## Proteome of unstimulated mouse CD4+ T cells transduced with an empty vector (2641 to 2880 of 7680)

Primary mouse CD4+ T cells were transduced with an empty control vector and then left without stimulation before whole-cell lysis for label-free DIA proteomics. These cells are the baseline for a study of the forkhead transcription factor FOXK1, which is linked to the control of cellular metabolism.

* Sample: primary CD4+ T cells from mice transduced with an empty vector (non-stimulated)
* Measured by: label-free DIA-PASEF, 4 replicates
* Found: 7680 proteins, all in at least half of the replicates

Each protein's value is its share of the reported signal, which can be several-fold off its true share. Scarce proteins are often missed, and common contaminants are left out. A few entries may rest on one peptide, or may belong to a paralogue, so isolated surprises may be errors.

{"Gene": "Ints11", "Protein name": "Integrator complex subunit 11", "Amount (ppm)": 55}
{"Gene": "Ctdspl2", "Protein name": "CTD small phosphatase-like protein 2", "Amount (ppm)": 55}
{"Gene": "Atp13a1", "Protein name": "Endoplasmic reticulum transmembrane helix translocase", "Amount (ppm)": 55}
{"Gene": "Thoc3", "Protein name": "THO complex subunit 3", "Amount (ppm)": 55}
{"Gene": "Guk1", "Protein name": "Guanylate kinase", "Amount (ppm)": 55}
{"Gene": "Vps45", "Protein name": "Vacuolar protein sorting-associated protein 45", "Amount (ppm)": 55}
{"Gene": "Cenpc", "Protein name": "Centromere protein C", "Amount (ppm)": 55}
{"Gene": "Agps", "Protein name": "Alkyldihydroxyacetonephosphate synthase, peroxisomal", "Amount (ppm)": 55}
{"Gene": "Rpp30", "Protein name": "Ribonuclease P protein subunit p30", "Amount (ppm)": 55}
{"Gene": "Asrgl1", "Protein name": "Isoaspartyl peptidase/L-asparaginase", "Amount (ppm)": 55}
{"Gene": "Pdk1", "Protein name": "[Pyruvate dehydrogenase (acetyl-transferring)] kinase isozyme 1, mitochondrial", "Amount (ppm)": 55}
{"Gene": "Ndufs6", "Protein name": "NADH dehydrogenase [ubiquinone] iron-sulfur protein 6, mitochondrial", "Amount (ppm)": 55}
{"Gene": "Ppwd1", "Protein name": "Peptidylprolyl isomerase domain and WD repeat-containing protein 1", "Amount (ppm)": 55}
{"Gene": "Prkar2a", "Protein name": "Protein kinase, cAMP dependent regulatory, type II alpha", "Amount (ppm)": 55}
{"Gene": "Sugp1", "Protein name": "SURP and G-patch domain-containing protein 1", "Amount (ppm)": 55}
{"Gene": "Crnkl1", "Protein name": "Crooked neck-like protein 1", "Amount (ppm)": 55}
{"Gene": "Carnmt1", "Protein name": "Carnosine N-methyltransferase", "Amount (ppm)": 55}
{"Gene": "Tbrg4", "Protein name": "FAST kinase domain-containing protein 4", "Amount (ppm)": 55}
{"Gene": "Slc25a22", "Protein name": "Mitochondrial glutamate carrier 1", "Amount (ppm)": 55}
{"Gene": "Ppan", "Protein name": "Suppressor of SWI4 1 homolog", "Amount (ppm)": 55}
{"Gene": "Ltv1", "Protein name": "Protein LTV1 homolog", "Amount (ppm)": 55}
{"Gene": "Tubg1", "Protein name": "Tubulin gamma-1 chain", "Amount (ppm)": 55}
{"Gene": "Unc13d", "Protein name": "Protein unc-13 homolog D", "Amount (ppm)": 55}
{"Gene": "Agpat3", "Protein name": "1-acyl-sn-glycerol-3-phosphate acyltransferase gamma", "Amount (ppm)": 55}
{"Gene": "Ddx20", "Protein name": "Probable ATP-dependent RNA helicase DDX20", "Amount (ppm)": 55}
{"Gene": "Cebpz", "Protein name": "CCAAT/enhancer binding protein zeta", "Amount (ppm)": 55}
{"Gene": "Ankrd46", "Protein name": "Ankyrin repeat domain-containing protein 46", "Amount (ppm)": 55}
{"Gene": "Ipo11", "Protein name": "Importin-11", "Amount (ppm)": 55}
{"Gene": "Zfp638", "Protein name": "Zinc finger protein 638", "Amount (ppm)": 55}
{"Gene": "Grwd1", "Protein name": "Glutamate-rich WD repeat-containing protein 1", "Amount (ppm)": 54}
{"Gene": "Racgap1", "Protein name": "Rac GTPase-activating protein 1", "Amount (ppm)": 54}
{"Gene": "Wdr55", "Protein name": "WD repeat-containing protein 55", "Amount (ppm)": 54}
{"Gene": "Nudt16", "Protein name": "U8 snoRNA-decapping enzyme", "Amount (ppm)": 54}
{"Gene": "Paox", "Protein name": "Peroxisomal N(1)-acetyl-spermine/spermidine oxidase", "Amount (ppm)": 54}
{"Gene": "Ddx50", "Protein name": "ATP-dependent RNA helicase DDX50", "Amount (ppm)": 54}
{"Gene": "Runx1", "Protein name": "Runt-related transcription factor", "Amount (ppm)": 54}
{"Gene": "Gak", "Protein name": "Cyclin-G-associated kinase", "Amount (ppm)": 54}
{"Gene": "Nup37", "Protein name": "Nucleoporin Nup37", "Amount (ppm)": 54}
{"Gene": "Sigirr", "Protein name": "Single Ig IL-1-related receptor", "Amount (ppm)": 54}
{"Gene": "Fam76b", "Protein name": "Protein FAM76B", "Amount (ppm)": 54}
{"Gene": "Wrnip1", "Protein name": "ATPase WRNIP1", "Amount (ppm)": 54}
{"Gene": "Atp6v1c1", "Protein name": "V-type proton ATPase subunit C 1", "Amount (ppm)": 54}
{"Gene": "Trmt5", "Protein name": "tRNA (guanine(37)-N(1))-methyltransferase", "Amount (ppm)": 54}
{"Gene": "Mepce", "Protein name": "7SK snRNA methylphosphate capping enzyme", "Amount (ppm)": 54}
{"Gene": "Surf6", "Protein name": "Surfeit locus protein 6", "Amount (ppm)": 54}
{"Gene": "Tubal3", "Protein name": "Tubulin alpha chain-like 3", "Amount (ppm)": 54}
{"Gene": "Timm17b", "Protein name": "Mitochondrial import inner membrane translocase subunit Tim17-B", "Amount (ppm)": 54}
{"Gene": "Gng5", "Protein name": "Guanine nucleotide-binding protein G(I)/G(S)/G(O) subunit gamma-5", "Amount (ppm)": 54}
{"Gene": "Cdkn2aip", "Protein name": "CDKN2A-interacting protein", "Amount (ppm)": 54}
{"Gene": "H2-T23", "Protein name": "H-2 class I histocompatibility antigen, D-37 alpha chain", "Amount (ppm)": 54}
{"Gene": "Acbd3", "Protein name": "Golgi resident protein GCP60", "Amount (ppm)": 54}
{"Gene": "Smpd4", "Protein name": "Sphingomyelin phosphodiesterase 4", "Amount (ppm)": 54}
{"Gene": "Tapbpl", "Protein name": "Tapasin-related protein", "Amount (ppm)": 54}
{"Gene": "Ppm1a", "Protein name": "Protein phosphatase 1A", "Amount (ppm)": 54}
{"Gene": "Scamp4", "Protein name": "Secretory carrier-associated membrane protein 4", "Amount (ppm)": 54}
{"Gene": "Chtf18", "Protein name": "CTF18, chromosome transmission fidelity factor 18", "Amount (ppm)": 54}
{"Gene": "Rars2", "Protein name": "Probable arginine--tRNA ligase, mitochondrial", "Amount (ppm)": 54}
{"Gene": "Lsm3", "Protein name": "U6 snRNA-associated Sm-like protein LSm3", "Amount (ppm)": 54}
{"Gene": "Pcyox1l", "Protein name": "Prenylcysteine oxidase 1-like", "Amount (ppm)": 54}
{"Gene": "Yju2b", "Protein name": "Probable splicing factor YJU2B", "Amount (ppm)": 54}
{"Gene": "Jagn1", "Protein name": "Protein jagunal homolog 1", "Amount (ppm)": 54}
{"Gene": "Pus7", "Protein name": "Pseudouridylate synthase 7 homolog", "Amount (ppm)": 54}
{"Gene": "Tk1", "Protein name": "Thymidine kinase, cytosolic", "Amount (ppm)": 54}
{"Gene": "Pcid2", "Protein name": "PCI domain-containing protein 2", "Amount (ppm)": 54}
{"Gene": "Ubqln2", "Protein name": "Ubiquilin-2", "Amount (ppm)": 54}
{"Gene": "Reps1", "Protein name": "RalBP1-associated Eps domain-containing protein 1", "Amount (ppm)": 54}
{"Gene": "Atp6v1d", "Protein name": "V-type proton ATPase subunit D", "Amount (ppm)": 54}
{"Gene": "Eif2d", "Protein name": "Eukaryotic translation initiation factor 2D", "Amount (ppm)": 54}
{"Gene": "Pex14", "Protein name": "Peroxisomal membrane protein PEX14", "Amount (ppm)": 54}
{"Gene": "Rad51ap1", "Protein name": "RAD51-associated protein 1", "Amount (ppm)": 54}
{"Gene": "Cnot9", "Protein name": "CCR4-NOT transcription complex subunit 9", "Amount (ppm)": 53}
{"Gene": "Mrps35", "Protein name": "Small ribosomal subunit protein mS35", "Amount (ppm)": 53}
{"Gene": "Churc1", "Protein name": "Protein Churchill", "Amount (ppm)": 53}
{"Gene": "Rock1", "Protein name": "Rho-associated protein kinase 1", "Amount (ppm)": 53}
{"Gene": "Ilvbl", "Protein name": "2-hydroxyacyl-CoA lyase 2", "Amount (ppm)": 53}
{"Gene": "Il2rg", "Protein name": "Cytokine receptor common subunit gamma", "Amount (ppm)": 53}
{"Gene": "Gpkow", "Protein name": "G-patch domain and KOW motifs-containing protein", "Amount (ppm)": 53}
{"Gene": "Cds2", "Protein name": "Phosphatidate cytidylyltransferase 2", "Amount (ppm)": 53}
{"Gene": "Gcsh", "Protein name": "Glycine cleavage system H protein, mitochondrial", "Amount (ppm)": 53}
{"Gene": "Ppp1r9b", "Protein name": "Neurabin-2", "Amount (ppm)": 53}
{"Gene": "Dctn5", "Protein name": "Dynactin subunit 5", "Amount (ppm)": 53}
{"Gene": "Tex10", "Protein name": "Testis-expressed protein 10", "Amount (ppm)": 53}
{"Gene": "Pmvk", "Protein name": "Phosphomevalonate kinase", "Amount (ppm)": 53}
{"Gene": "Kdm3b", "Protein name": "Lysine-specific demethylase 3B", "Amount (ppm)": 53}
{"Gene": "Pitpnc1", "Protein name": "Cytoplasmic phosphatidylinositol transfer protein 1", "Amount (ppm)": 53}
{"Gene": "Kri1", "Protein name": "Protein KRI1 homolog", "Amount (ppm)": 53}
{"Gene": "Nudt16l1", "Protein name": "Tudor-interacting repair regulator protein", "Amount (ppm)": 53}
{"Gene": "Cdk19", "Protein name": "Cyclin-dependent kinase 19", "Amount (ppm)": 53}
{"Gene": "Htra2", "Protein name": "Serine protease HTRA2, mitochondrial", "Amount (ppm)": 53}
{"Gene": "Pbrm1", "Protein name": "Polybromo 1", "Amount (ppm)": 53}
{"Gene": "Acad10", "Protein name": "Acyl-CoA dehydrogenase family member 10", "Amount (ppm)": 53}
{"Gene": "Gys1", "Protein name": "Glycogen [starch] synthase, muscle", "Amount (ppm)": 53}
{"Gene": "Nck1", "Protein name": "SH2/SH3 adapter protein Nck1", "Amount (ppm)": 53}
{"Gene": "Atg7", "Protein name": "Ubiquitin-like modifier-activating enzyme ATG7", "Amount (ppm)": 53}
{"Gene": "Smap1", "Protein name": "Stromal membrane-associated protein 1", "Amount (ppm)": 53}
{"Gene": "Thoc2", "Protein name": "THO complex subunit 2", "Amount (ppm)": 53}
{"Gene": "Rnf40", "Protein name": "E3 ubiquitin-protein ligase BRE1B", "Amount (ppm)": 53}
{"Gene": "Gclm", "Protein name": "Glutamate--cysteine ligase regulatory subunit", "Amount (ppm)": 53}
{"Gene": "Coa3", "Protein name": "Cytochrome c oxidase assembly factor 3 homolog, mitochondrial", "Amount (ppm)": 53}
{"Gene": "Gga1", "Protein name": "ADP-ribosylation factor-binding protein GGA1", "Amount (ppm)": 53}
{"Gene": "Tex30", "Protein name": "Testis-expressed protein 30", "Amount (ppm)": 53}
{"Gene": "Erlin2", "Protein name": "Erlin-2", "Amount (ppm)": 53}
{"Gene": "Creld2", "Protein name": "Protein disulfide isomerase Creld2", "Amount (ppm)": 53}
{"Gene": "Snx9", "Protein name": "Sorting nexin-9", "Amount (ppm)": 53}
{"Gene": "Jak1", "Protein name": "Tyrosine-protein kinase", "Amount (ppm)": 53}
{"Gene": "Inpp5b", "Protein name": "Type II inositol 1,4,5-trisphosphate 5-phosphatase", "Amount (ppm)": 53}
{"Gene": "Ggct", "Protein name": "Gamma-glutamylcyclotransferase", "Amount (ppm)": 53}
{"Gene": "Slk", "Protein name": "STE20-like serine/threonine-protein kinase", "Amount (ppm)": 53}
{"Gene": "Ahctf1", "Protein name": "Protein ELYS", "Amount (ppm)": 53}
{"Gene": "Mphosph10", "Protein name": "U3 small nucleolar ribonucleoprotein protein MPP10", "Amount (ppm)": 53}
{"Gene": "Sec23ip", "Protein name": "Sec23 interacting protein", "Amount (ppm)": 53}
{"Gene": "Mrps2", "Protein name": "Small ribosomal subunit protein uS2m", "Amount (ppm)": 53}
{"Gene": "Tnip1", "Protein name": "TNFAIP3-interacting protein 1", "Amount (ppm)": 53}
{"Gene": "Fam136a", "Protein name": "Protein FAM136A", "Amount (ppm)": 53}
{"Gene": "Mmtag2", "Protein name": "Multiple myeloma tumor-associated protein 2 homolog", "Amount (ppm)": 52}
{"Gene": "Bphl", "Protein name": "Serine hydrolase BPHL", "Amount (ppm)": 52}
{"Gene": "Mark2", "Protein name": "Serine/threonine-protein kinase MARK2", "Amount (ppm)": 52}
{"Gene": "Scfd1", "Protein name": "Sec1 family domain-containing protein 1", "Amount (ppm)": 52}
{"Gene": "Taok3", "Protein name": "Serine/threonine-protein kinase TAO3", "Amount (ppm)": 52}
{"Gene": "Klhdc4", "Protein name": "Kelch domain containing 4", "Amount (ppm)": 52}
{"Gene": "Phax", "Protein name": "Phosphorylated adapter RNA export protein", "Amount (ppm)": 52}
{"Gene": "Tfip11", "Protein name": "Tuftelin-interacting protein 11", "Amount (ppm)": 52}
{"Gene": "Acaca", "Protein name": "Acetyl-CoA carboxylase 1", "Amount (ppm)": 52}
{"Gene": "Rbm27", "Protein name": "RNA-binding protein 27", "Amount (ppm)": 52}
{"Gene": "Wdr90", "Protein name": "WD repeat-containing protein 90", "Amount (ppm)": 52}
{"Gene": "Icos", "Protein name": "Inducible T-cell costimulator", "Amount (ppm)": 52}
{"Gene": "Sp1", "Protein name": "Transcription factor Sp1", "Amount (ppm)": 52}
{"Gene": "Znf706", "Protein name": "Zinc finger protein 706", "Amount (ppm)": 52}
{"Gene": "Zmat2", "Protein name": "Zinc finger matrin-type protein 2", "Amount (ppm)": 52}
{"Gene": "Slc7a1", "Protein name": "High affinity cationic amino acid transporter 1", "Amount (ppm)": 52}
{"Gene": "Pol", "Protein name": "Retrovirus-related Pol polyprotein", "Amount (ppm)": 52}
{"Gene": "Hdhd5", "Protein name": "Haloacid dehalogenase-like hydrolase domain-containing 5", "Amount (ppm)": 52}
{"Gene": "Heatr3", "Protein name": "HEAT repeat-containing protein 3", "Amount (ppm)": 52}
{"Gene": "Exosc3", "Protein name": "Exosome complex component RRP40", "Amount (ppm)": 52}
{"Gene": "Mad1l1", "Protein name": "Mitotic spindle assembly checkpoint protein MAD1", "Amount (ppm)": 52}
{"Gene": "Huwe1", "Protein name": "E3 ubiquitin-protein ligase HUWE1", "Amount (ppm)": 52}
{"Gene": "Epb41", "Protein name": "Protein 4.1", "Amount (ppm)": 52}
{"Gene": "Mrps18b", "Protein name": "Small ribosomal subunit protein mS40", "Amount (ppm)": 52}
{"Gene": "Mdn1", "Protein name": "Midasin", "Amount (ppm)": 52}
{"Gene": "Gpaa1", "Protein name": "GPI-anchor transamidase component GPAA1", "Amount (ppm)": 52}
{"Gene": "Cluh", "Protein name": "Clustered mitochondria protein homolog", "Amount (ppm)": 52}
{"Gene": "Acy1", "Protein name": "N-acyl-aliphatic-L-amino acid amidohydrolase", "Amount (ppm)": 52}
{"Gene": "Tcp11l2", "Protein name": "T-complex protein 11-like protein 2", "Amount (ppm)": 52}
{"Gene": "Ehd4", "Protein name": "EH domain-containing protein 4", "Amount (ppm)": 52}
{"Gene": "Rab9a", "Protein name": "Ras-related protein Rab-9A", "Amount (ppm)": 52}
{"Gene": "Zmiz1", "Protein name": "Zinc finger MIZ domain-containing protein 1", "Amount (ppm)": 52}
{"Gene": "Atp2b1", "Protein name": "Plasma membrane calcium-transporting ATPase 1", "Amount (ppm)": 52}
{"Gene": "Kif16b", "Protein name": "Kinesin-like protein KIF16B", "Amount (ppm)": 52}
{"Gene": "Nsdhl", "Protein name": "Sterol-4-alpha-carboxylate 3-dehydrogenase, decarboxylating", "Amount (ppm)": 52}
{"Gene": "Tmed3", "Protein name": "Transmembrane emp24 domain-containing protein 3", "Amount (ppm)": 52}
{"Gene": "Zc3hc1", "Protein name": "Zinc finger C3HC-type protein 1", "Amount (ppm)": 52}
{"Gene": "Ecd", "Protein name": "Protein ecdysoneless homolog", "Amount (ppm)": 52}
{"Gene": "Mavs", "Protein name": "Mitochondrial antiviral-signaling protein", "Amount (ppm)": 52}
{"Gene": "Arih1", "Protein name": "E3 ubiquitin-protein ligase ARIH1", "Amount (ppm)": 52}
{"Gene": "Tmem165", "Protein name": "Putative divalent cation/proton antiporter TMEM165", "Amount (ppm)": 52}
{"Gene": "Stap1", "Protein name": "Signal-transducing adaptor protein 1", "Amount (ppm)": 52}
{"Gene": "Nr2c2", "Protein name": "Nuclear receptor subfamily 2 group C member 2", "Amount (ppm)": 52}
{"Gene": "Irf4", "Protein name": "Interferon regulatory factor 4", "Amount (ppm)": 52}
{"Gene": "Dip2b", "Protein name": "Disco-interacting protein 2 homolog B", "Amount (ppm)": 52}
{"Gene": "Mrps17", "Protein name": "Small ribosomal subunit protein uS17m", "Amount (ppm)": 51}
{"Gene": "Rabggta", "Protein name": "Geranylgeranyl transferase type-2 subunit alpha", "Amount (ppm)": 51}
{"Gene": "Anapc7", "Protein name": "Anaphase-promoting complex subunit 7", "Amount (ppm)": 51}
{"Gene": "Dda1", "Protein name": "DET1- and DDB1-associated protein 1", "Amount (ppm)": 51}
{"Gene": "Phf2", "Protein name": "Lysine-specific demethylase PHF2", "Amount (ppm)": 51}
{"Gene": "Gba1", "Protein name": "Lysosomal acid glucosylceramidase", "Amount (ppm)": 51}
{"Gene": "Gnpnat1", "Protein name": "Glucosamine 6-phosphate N-acetyltransferase", "Amount (ppm)": 51}
{"Gene": "F5", "Protein name": "Coagulation factor V", "Amount (ppm)": 51}
{"Gene": "Akap13", "Protein name": "A kinase (PRKA) anchor protein 13", "Amount (ppm)": 51}
{"Gene": "Mapk9", "Protein name": "Mitogen-activated protein kinase 9", "Amount (ppm)": 51}
{"Gene": "Fgd3", "Protein name": "FYVE, RhoGEF and PH domain containing 3", "Amount (ppm)": 51}
{"Gene": "Mcu", "Protein name": "Calcium uniporter protein, mitochondrial", "Amount (ppm)": 51}
{"Gene": "Akr1b10", "Protein name": "Aldo-keto reductase family 1, member B10 (aldose reductase)", "Amount (ppm)": 51}
{"Gene": "Pik3cd", "Protein name": "phosphatidylinositol-4,5-bisphosphate 3-kinase", "Amount (ppm)": 51}
{"Gene": "Gtf2e2", "Protein name": "General transcription factor IIE subunit 2", "Amount (ppm)": 51}
{"Gene": "Ubr4", "Protein name": "E3 ubiquitin-protein ligase UBR4", "Amount (ppm)": 51}
{"Gene": "Lgals3", "Protein name": "Galectin-3", "Amount (ppm)": 51}
{"Gene": "Ttc38", "Protein name": "Tetratricopeptide repeat protein 38", "Amount (ppm)": 51}
{"Gene": "Myef2", "Protein name": "Myelin expression factor 2", "Amount (ppm)": 51}
{"Gene": "Utp20", "Protein name": "UTP20 small subunit processome component", "Amount (ppm)": 51}
{"Gene": "Slc25a24", "Protein name": "Mitochondrial adenyl nucleotide antiporter SLC25A24", "Amount (ppm)": 51}
{"Gene": "Stx4", "Protein name": "Syntaxin-4", "Amount (ppm)": 51}
{"Gene": "Arl6ip6", "Protein name": "ADP-ribosylation factor-like protein 6-interacting protein 6", "Amount (ppm)": 51}
{"Gene": "Mrpl50", "Protein name": "Large ribosomal subunit protein mL50", "Amount (ppm)": 51}
{"Gene": "Mrpl48", "Protein name": "Mitochondrial ribosomal protein L48", "Amount (ppm)": 51}
{"Gene": "Mien1", "Protein name": "Migration and invasion enhancer 1", "Amount (ppm)": 51}
{"Gene": "Carm1", "Protein name": "Histone-arginine methyltransferase CARM1", "Amount (ppm)": 51}
{"Gene": "Sbno1", "Protein name": "Sbno1 protein", "Amount (ppm)": 51}
{"Gene": "Cmc2", "Protein name": "COX assembly mitochondrial protein 2 homolog", "Amount (ppm)": 51}
{"Gene": "Cul5", "Protein name": "Cullin-5", "Amount (ppm)": 51}
{"Gene": "Rpp25l", "Protein name": "Ribonuclease P protein subunit p25-like protein", "Amount (ppm)": 51}
{"Gene": "Myo18a", "Protein name": "Unconventional myosin-XVIIIa", "Amount (ppm)": 51}
{"Gene": "Ube2s", "Protein name": "Ubiquitin-conjugating enzyme E2 S", "Amount (ppm)": 51}
{"Gene": "Dimt1", "Protein name": "Dimethyladenosine transferase", "Amount (ppm)": 51}
{"Gene": "Nt5c2", "Protein name": "Cytosolic purine 5'-nucleotidase", "Amount (ppm)": 51}
{"Gene": "D8Ertd738e", "Protein name": "Leydig cell tumor 10 kDa protein homolog", "Amount (ppm)": 51}
{"Gene": "Cdk4", "Protein name": "Cyclin-dependent kinase 4", "Amount (ppm)": 51}
{"Gene": "Mrpl3", "Protein name": "Large ribosomal subunit protein uL3m", "Amount (ppm)": 50}
{"Gene": "Tbk1", "Protein name": "Serine/threonine-protein kinase TBK1", "Amount (ppm)": 50}
{"Gene": "Dhrs7b", "Protein name": "Dehydrogenase/reductase SDR family member 7B", "Amount (ppm)": 50}
{"Gene": "Mob2", "Protein name": "MOB kinase activator 2", "Amount (ppm)": 50}
{"Gene": "Tbc1d17", "Protein name": "TBC1 domain family member 17", "Amount (ppm)": 50}
{"Gene": "Pde12", "Protein name": "2',5'-phosphodiesterase 12", "Amount (ppm)": 50}
{"Gene": "Emc3", "Protein name": "ER membrane protein complex subunit 3", "Amount (ppm)": 50}
{"Gene": "Mrpl16", "Protein name": "Large ribosomal subunit protein uL16m", "Amount (ppm)": 50}
{"Gene": "Mrpl17", "Protein name": "Large ribosomal subunit protein bL17m", "Amount (ppm)": 50}
{"Gene": "Itgav", "Protein name": "Integrin alpha-V", "Amount (ppm)": 50}
{"Gene": "Efr3a", "Protein name": "EFR3 homolog A", "Amount (ppm)": 50}
{"Gene": "Timeless", "Protein name": "Protein timeless homolog", "Amount (ppm)": 50}
{"Gene": "Ptgr2", "Protein name": "Prostaglandin reductase 2", "Amount (ppm)": 50}
{"Gene": "Anapc2", "Protein name": "Anaphase-promoting complex subunit 2", "Amount (ppm)": 50}
{"Gene": "Zc3h12d", "Protein name": "Zinc finger CCCH type containing 12D", "Amount (ppm)": 50}
{"Gene": "Tbl1x", "Protein name": "F-box-like/WD repeat-containing protein TBL1X", "Amount (ppm)": 50}
{"Gene": "Tmem30a", "Protein name": "Cell cycle control protein 50A", "Amount (ppm)": 50}
{"Gene": "Cwf19l1", "Protein name": "CWF19-like protein 1", "Amount (ppm)": 50}
{"Gene": "Rpl3l", "Protein name": "Large ribosomal subunit protein uL3-like", "Amount (ppm)": 50}
{"Gene": "Rasa3", "Protein name": "Ras GTPase-activating protein 3", "Amount (ppm)": 50}
{"Gene": "Cd84", "Protein name": "CD84 antigen", "Amount (ppm)": 50}
{"Gene": "Ngly1", "Protein name": "Peptide-N(4)-(N-acetyl-beta-glucosaminyl)asparagine amidase", "Amount (ppm)": 50}
{"Gene": "Dhx30", "Protein name": "ATP-dependent RNA helicase DHX30", "Amount (ppm)": 50}
{"Gene": "Setd3", "Protein name": "Actin-histidine N-methyltransferase", "Amount (ppm)": 50}
{"Gene": "Hus1", "Protein name": "Checkpoint protein HUS1", "Amount (ppm)": 50}
{"Gene": "Skic3", "Protein name": "Superkiller complex protein 3", "Amount (ppm)": 50}
{"Gene": "Acss1", "Protein name": "Acetyl-coenzyme A synthetase 2-like, mitochondrial", "Amount (ppm)": 50}
{"Gene": "H2-M3", "Protein name": "Histocompatibility 2, M region locus 3", "Amount (ppm)": 50}
{"Gene": "Ncln", "Protein name": "BOS complex subunit NCLN", "Amount (ppm)": 50}
{"Gene": "Eloa", "Protein name": "Elongin-A", "Amount (ppm)": 50}
{"Gene": "Brd2", "Protein name": "Bromodomain-containing protein 2", "Amount (ppm)": 50}
{"Gene": "Rbm38", "Protein name": "RNA-binding protein 38", "Amount (ppm)": 50}
{"Gene": "Gdi1", "Protein name": "Rab GDP dissociation inhibitor alpha", "Amount (ppm)": 50}
{"Gene": "Anapc1", "Protein name": "Anaphase-promoting complex subunit 1", "Amount (ppm)": 50}
{"Gene": "Mrpl28", "Protein name": "Large ribosomal subunit protein bL28m", "Amount (ppm)": 50}
{"Gene": "Bnip1", "Protein name": "Vesicle transport protein SEC20", "Amount (ppm)": 50}
{"Gene": "Cdc42se1", "Protein name": "CDC42 small effector protein 1", "Amount (ppm)": 50}
{"Gene": "Asah1", "Protein name": "Acid ceramidase", "Amount (ppm)": 50}
{"Gene": "Brd3", "Protein name": "Bromodomain-containing protein 3", "Amount (ppm)": 49}
{"Gene": "Btf3l4", "Protein name": "Transcription factor BTF3 homolog 4", "Amount (ppm)": 49}
{"Gene": "Msi2", "Protein name": "RNA-binding protein Musashi homolog 2", "Amount (ppm)": 49}
{"Gene": "Fli1", "Protein name": "Friend leukemia integration 1 transcription factor", "Amount (ppm)": 49}
{"Gene": "Ifngr1", "Protein name": "Interferon gamma receptor 1", "Amount (ppm)": 49}
{"Gene": "Pccb", "Protein name": "Propionyl-CoA carboxylase beta chain, mitochondrial", "Amount (ppm)": 49}